## Outer Arm Dynein Heavy Chain alpha___(1 of 2) PTHR10676//PTHR10676:SF36 - DYNEIN HEAVY CHAIN FAMILY PROTEIN // SUBFAMILY NOT NAMED (DHC13), Chlamydomonas reinhardtii

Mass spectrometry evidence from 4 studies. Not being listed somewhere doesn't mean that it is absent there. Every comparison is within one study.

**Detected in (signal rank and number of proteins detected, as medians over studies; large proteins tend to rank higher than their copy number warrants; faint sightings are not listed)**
  cultured cells | no. 1200 of 2900 (4 studies, 670 to 1300)

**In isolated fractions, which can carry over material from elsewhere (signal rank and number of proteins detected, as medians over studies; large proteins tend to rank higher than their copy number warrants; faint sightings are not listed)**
  cilia | no. 24 of 940 (1 study)

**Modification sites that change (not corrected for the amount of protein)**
  S3670 phosphorylation (CHLRE_03g145127v5): high light for 24 h vs normal light, in Chlamydomonas reinhardtii cells grown photoautotrophically in TP medium (strains CC-124, CC-125 and CC-4375 IFT46::YFP): 2.5× higher (n=12)